Chaetomium thermophilum Large ribosomal subunit protein P1 (CTHT_0063710)

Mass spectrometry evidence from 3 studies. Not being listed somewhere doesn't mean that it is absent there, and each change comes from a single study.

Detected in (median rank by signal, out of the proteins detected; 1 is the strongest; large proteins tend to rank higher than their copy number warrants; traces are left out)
  cultured cells — no. 63 of 5000 (1 study)
  mycelium — no. 1100 of 3700 (1 study)

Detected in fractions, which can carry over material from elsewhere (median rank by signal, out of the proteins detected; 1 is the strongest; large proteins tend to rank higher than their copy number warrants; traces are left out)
  cultured cells, high-molecular-weight SEC fractions — no. 48 of 3000 (1 study)